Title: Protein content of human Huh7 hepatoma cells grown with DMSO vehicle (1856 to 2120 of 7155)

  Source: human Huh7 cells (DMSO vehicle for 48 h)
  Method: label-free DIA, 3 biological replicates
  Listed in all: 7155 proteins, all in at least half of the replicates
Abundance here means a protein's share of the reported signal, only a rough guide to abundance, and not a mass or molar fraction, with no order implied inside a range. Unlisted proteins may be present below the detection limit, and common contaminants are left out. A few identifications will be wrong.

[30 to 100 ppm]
Aladin (AAAS); ATP-binding cassette sub-family F member 2 (ABCF2); Complex I assembly factor ACAD9, mitochondrial (ACAD9); Acetyl-CoA acetyltransferase, cytosolic (ACAT2); Malonate--CoA ligase ACSF3, mitochondrial (ACSF3); S-adenosylhomocysteine hydrolase-like protein 1 (AHCYL1); AH receptor-interacting protein (AIP); CD166 antigen (ALCAM); Aldehyde dehydrogenase X, mitochondrial (ALDH1B1); AP-1 complex subunit mu-1 (AP1M1); AP-3 complex subunit beta-1 (AP3B1); AP-3 complex subunit mu-1 (AP3M1); Rho GTPase-activating protein 1 (ARHGAP1); Rho guanine nucleotide exchange factor 1 (ARHGEF1); ADP-ribosylation factor-like protein 2 (ARL2); PRA1 family protein 3 (ARL6IP5); Probable bifunctional dTTP/UTP pyrophosphatase/methyltransferase protein (ASMTL).
Atlastin-3 (ATL3); Beta-2-microglobulin (B2M); BCAS3 microtubule associated cell migration factor (BCAS3); B-cell CLL/lymphoma 7 protein family member C (BCL7C); BolA-like protein 2 (BOLA2); Bromodomain-containing protein 2 (BRD2); 18S rRNA (guanine-N(7))-methyltransferase (BUD23); Bystin (BYSL); UPF0696 protein C11orf68 (C11orf68); Calcium/calmodulin-dependent protein kinase type II subunit delta (CAMK2D); Calmodulin-regulated spectrin-associated protein 3 (CAMSAP3); Macrophage-capping protein (CAPG); Caveolae-associated protein 3 (CAVIN3); CD59 glycoprotein (CD59); Choline/ethanolaminephosphotransferase 1 (CEPT1); Ceramide synthase 2 (CERS2); Cilia- and flagella-associated protein 20 (CFAP20).
Cilia- and flagella-associated protein 298 (CFAP298); Chromodomain-helicase-DNA-binding protein 2 (CHD2); Charged multivesicular body protein 1a (CHMP1A); Charged multivesicular body protein 7 (CHMP7); Calcineurin B homologous protein 1 (CHP1); Cytoskeleton-associated protein 5 (CKAP5); Clathrin interactor 1 (CLINT1); Mitochondrial disaggregase (CLPB); COX assembly mitochondrial protein 2 homolog (CMC2); CCHC-type zinc finger nucleic acid binding protein (CNBP); Protein canopy homolog 3 (CNPY3); COP9 signalosome complex subunit 5 (COPS5); Cleavage and polyadenylation specificity factor subunit 1 (CPSF1); Cartilage-associated protein (CRTAP); Casein kinase I isoform alpha (CSNK1A1); RNA polymerase-associated protein CTR9 homolog (CTR9); Cytoplasmic tRNA 2-thiolation protein 1 (CTU1).
Cullin-1 (CUL1); Cytoplasmic FMR1-interacting protein 1 (CYFIP1); CXXC motif containing zinc binding protein (CZIB); DDB1- and CUL4-associated factor 7 (DCAF7); Dynactin subunit 1 (DCTN1); Probable ATP-dependent RNA helicase DDX28 (DDX28); ATP-dependent RNA helicase DDX39A (DDX39A); Delta(24)-sterol reductase (DHCR24); Deoxyhypusine synthase (DHPS); Dehydrogenase/reductase SDR family member 4 (DHRS4); Dehydrogenase/reductase SDR family member 7 (DHRS7); Exosome complex exonuclease RRP44 (DIS3); Disks large homolog 1 (DLG1); Mitochondrial import inner membrane translocase subunit TIM14 (DNAJC19); 5-hydroxymethyl-dUMP N-hydrolase (DNPH1); Developmentally-regulated GTP-binding protein 1 (DRG1); D-aminoacyl-tRNA deacylase 1 (DTD1).
Enhancer of mRNA-decapping protein 3 (EDC3); Epidermal growth factor receptor (EGFR); EH domain-containing protein 1 (EHD1); EH domain-containing protein 2 (EHD2); Peroxisomal bifunctional enzyme (EHHADH); Eukaryotic translation initiation factor 2A (EIF2A); Interferon-induced, double-stranded RNA-activated protein kinase (EIF2AK2); Translation initiation factor eIF2B subunit epsilon (EIF2B5); Eukaryotic translation initiation factor 4E (EIF4E); ER membrane protein complex subunit 8 (EMC8); Enolase-phosphatase E1 (ENOPH1); Epiplakin (EPPK1); Epidermal growth factor receptor kinase substrate 8 (EPS8); GTPase Era, mitochondrial (ERAL1); Erlin-2 (ERLIN2); Exosome complex component CSL4 (EXOSC1); Exosome complex component 10 (EXOSC10).
Exosome complex component RRP41 (EXOSC4); Exosome complex component RRP42 (EXOSC7); Farnesyl pyrophosphate synthase (FDPS); Four and a half LIM domains protein 2 (FHL2); Forkhead box protein K2 (FOXK2); Ras GTPase-activating protein-binding protein 2 (G3BP2); Galactokinase (GALK1); Guanine deaminase (GDA); Elongation factor G, mitochondrial (GFM1); GDP-L-fucose synthase (GFUS); Glia maturation factor beta (GMFB); Guanine nucleotide-binding protein subunit alpha-11 (GNA11); Guanine nucleotide-binding protein G(i) subunit alpha-1 (GNAI1); Guanine nucleotide-binding protein G(I)/G(S)/G(O) subunit gamma-10 (GNG10); Golgi membrane protein 1 (GOLM1); Gephyrin (GPHN); General transcription factor IIF subunit 1 (GTF2F1).
General transcription factor 3C polypeptide 2 (GTF3C2); Gametocyte-specific factor 1 (GTSF1); Lymphoid-specific helicase (HELLS); 3-hydroxyisobutyryl-CoA hydrolase, mitochondrial (HIBCH); Helicase-like transcription factor (HLTF); Estradiol 17-beta-dehydrogenase 11 (HSD17B11); Inactive hydroxysteroid dehydrogenase-like protein 1 (HSDL1); Heat shock 70 kDa protein 14 (HSPA14); Huntingtin-interacting protein K (HYPK); Isocitrate dehydrogenase [NAD] subunit gamma, mitochondrial (IDH3G); Inhibitor of nuclear factor kappa-B kinase-interacting protein (IKBIP); Integrin-linked kinase-associated serine/threonine phosphatase 2C (ILKAP); Ras GTPase-activating-like protein IQGAP2 (IQGAP2); Probable E3 ubiquitin-protein ligase IRF2BPL (IRF2BPL); Integrin beta-5 (ITGB5); Inosine triphosphate pyrophosphatase (ITPA); Kinesin-like protein KIF2A (KIF2A).
Kinesin-like protein KIF2C (KIF2C); La-related protein 1 (LARP1); RNA polymerase-associated protein LEO1 (LEO1); Lon protease homolog, mitochondrial (LONP1); Lysophosphatidylcholine acyltransferase 2 (LPCAT2); U6 snRNA-associated Sm-like protein LSm5 (LSM5); U6 snRNA-associated Sm-like protein LSm6 (LSM6); Protein LZIC (LZIC); m-AAA protease-interacting protein 1, mitochondrial (MAIP1); Alpha-mannosidase 2 (MAN2A1); Malonyl-CoA-acyl carrier protein transacylase, mitochondrial (MCAT); Malignant T-cell-amplified sequence 1 (MCTS1); Mediator of DNA damage checkpoint protein 1 (MDC1); Mediator of RNA polymerase II transcription subunit 18 (MED18); Methionine aminopeptidase 2 (METAP2); Multiple inositol polyphosphate phosphatase 1 (MINPP1); Helicase MOV-10 (MOV10).
U3 small nucleolar ribonucleoprotein protein MPP10 (MPHOSPH10); 3-mercaptopyruvate sulfurtransferase (MPST); Large ribosomal subunit protein uL23m (MRPL23); Large ribosomal subunit protein uL24m (MRPL24); Large ribosomal subunit protein uL29m (MRPL47); Large ribosomal subunit protein mL51 (MRPL51); Large ribosomal subunit protein mL62 (MRPL58); Small ribosomal subunit protein uS3m (MRPS24); Small ribosomal subunit protein bS6m (MRPS6); Mitochondrial carrier homolog 1 (MTCH1); Myosin-14 (MYH14); Unconventional myosin-VI (MYO6); Neutral cholesterol ester hydrolase 1 (NCEH1); Nicastrin (NCSTN); NADH dehydrogenase [ubiquinone] 1 alpha subcomplex subunit 12 (NDUFA12); NADH dehydrogenase [ubiquinone] 1 alpha subcomplex subunit 9, mitochondrial (NDUFA9); NADH dehydrogenase [ubiquinone] 1 beta subcomplex subunit 5, mitochondrial (NDUFB5).
NADH dehydrogenase [ubiquinone] 1 beta subcomplex subunit 8, mitochondrial (NDUFB8); Nectin-2 (NECTIN2); NHL repeat-containing protein 2 (NHLRC2); RNA-binding protein NOB1 (NOB1); Nucleolar complex protein 3 homolog (NOC3L); Nardilysin (NRDC); 28S rRNA (cytosine-C(5))-methyltransferase (NSUN5); 5'-nucleotidase domain-containing protein 1 (NT5DC1); 5'-nucleotidase domain-containing protein 2 (NT5DC2); Nuclear pore complex protein Nup214 (NUP214); Nucleoporin Nup43 (NUP43); Nucleoporin p54 (NUP54); Oxysterol-binding protein 1 (OSBP); Ubiquitin thioesterase OTUB1 (OTUB1); Serine/threonine-protein kinase OSR1 (OXSR1); Prolyl 3-hydroxylase 1 (P3H1); Palladin (PALLD).
Programmed cell death protein 6 (PDCD6); Phosducin-like protein 3 (PDCL3); Protein disulfide-isomerase A5 (PDIA5); Peroxisomal membrane protein PEX14 (PEX14); Phosphoribosylformylglycinamidine synthase (PFAS); Prefoldin subunit 1 (PFDN1); Phosphoglucomutase-1 (PGM1); Membrane-associated progesterone receptor component 2 (PGRMC2); PHD and RING finger domain-containing protein 1 (PHRF1); Pirin (PIR); Plakophilin-2 (PKP2); Plakophilin-3 (PKP3); Phospholipid phosphatase 2 (PLPP2); Plastin-1 (PLS1); Pinin (PNN); DNA polymerase delta catalytic subunit (POLD1); DNA-directed RNA polymerases I, II, and III subunit RPABC3 (POLR2H).
Peptidyl-prolyl cis-trans isomerase-like 1 (PPIL1); Serine/threonine-protein phosphatase PP1-gamma catalytic subunit (PPP1CC); Protein phosphatase 1 regulatory subunit 12A (PPP1R12A); Serine/threonine-protein phosphatase 4 catalytic subunit (PPP4C); Serine/threonine-protein phosphatase 6 regulatory subunit 3 (PPP6R3); Small ribosomal subunit protein mS39 (PTCD3); Prostaglandin reductase 1 (PTGR1); Serine/threonine-protein phosphatase 2A activator (PTPA); Tyrosine-protein phosphatase non-receptor type 11 (PTPN11); Geranylgeranyl transferase type-2 subunit alpha (RABGGTA); Double-strand-break repair protein rad21 homolog (RAD21); UV excision repair protein RAD23 homolog A (RAD23A); RNA-binding protein 15 (RBM15); Pre-mRNA-splicing factor RBM22 (RBM22); RNA-binding protein 4B (RBM4B); Retinol dehydrogenase 11 (RDH11); MHC class II regulatory factor RFX1 (RFX1).
Rho-related GTP-binding protein RhoG (RHOG); RNA polymerase-associated protein RTF1 homolog (RTF1); Protein scribble homolog (SCRIB); Succinate dehydrogenase [ubiquinone] cytochrome b small subunit, mitochondrial (SDHD); Protein transport protein Sec23A (SEC23A); Protein transport protein Sec24C (SEC24C); Ethanolaminephosphotransferase 1 (SELENOI); Sentrin-specific protease 1 (SENP1); Serpin B6 (SERPINB6); Splicing factor 3B subunit 5 (SF3B5); SH3 domain-binding protein 2 (SH3BP2); SWI/SNF-related matrix-associated actin-dependent regulator of chromatin subfamily B member 1 (SMARCB1); SWI/SNF-related matrix-associated actin-dependent regulator of chromatin subfamily D member 2 (SMARCD2); Structural maintenance of chromosomes protein 4 (SMC4); Survival of motor neuron-related-splicing factor 30 (SMNDC1); Beta-2-syntrophin (SNTB2); Sorting nexin-2 (SNX2).
Protein sprouty homolog 4 (SPRY4); Cohesin subunit SA-2 (STAG2); Serine/threonine-protein kinase 24 (STK24); E3 ubiquitin-protein ligase CHIP (STUB1); Syntaxin-7 (STX7); Inactive C-alpha-formylglycine-generating enzyme 2 (SUMF2); SUN domain-containing protein 2 (SUN2); ATP-dependent RNA helicase SUPV3L1, mitochondrial (SUPV3L1); Transcription elongation regulator 1 (TCERG1); Telomeric repeat-binding factor 2-interacting protein 1 (TERF2IP); tRNA (guanine(6)-N(2))-methyltransferase THUMP3 (THUMPD3); TIP41-like protein (TIPRL); Transmembrane emp24 domain-containing protein 2 (TMED2); Transmembrane emp24 domain-containing protein 5 (TMED5); Putative divalent cation/proton antiporter TMEM165 (TMEM165); Protein kish-A (TMEM167A); Transmembrane protein 245 (TMEM245).
Thioredoxin-related transmembrane protein 4 (TMX4); Transportin-3 (TNPO3); Tumor protein D53 (TPD52L1); Thiopurine S-methyltransferase (TPMT); Trafficking protein particle complex subunit 4 (TRAPPC4); Thyroid receptor-interacting protein 6 (TRIP6); Multifunctional methyltransferase subunit TRM112-like protein (TRMT112); Translocator protein (TSPO); Thiosulfate sulfurtransferase (TST); Tetratricopeptide repeat protein 1 (TTC1); NEDD8-activating enzyme E1 catalytic subunit (UBA3); Ubiquitin-like domain-containing CTD phosphatase 1 (UBLCP1); Uridine 5'-monophosphate synthase (UMPS); Protein unc-119 homolog A (UNC119); Uracil-DNA glycosylase (UNG); Ubiquitin carboxyl-terminal hydrolase 10 (USP10); Ubiquitin carboxyl-terminal hydrolase 39 (USP39).
U3 small nucleolar RNA-associated protein 6 homolog (UTP6); Vitamin K epoxide reductase complex subunit 1 (VKORC1); Vacuole membrane protein 1 (VMP1); WD repeat-containing protein 5 (WDR5); WD repeat-containing protein 75 (WDR75); DNA repair protein XRCC1 (XRCC1); Transcriptional coactivator YAP1 (YAP1); Zinc finger C3HC-type protein 1 (ZC3HC1); Zinc finger CCHC domain-containing protein 8 (ZCCHC8); Zinc finger protein 638 (ZNF638).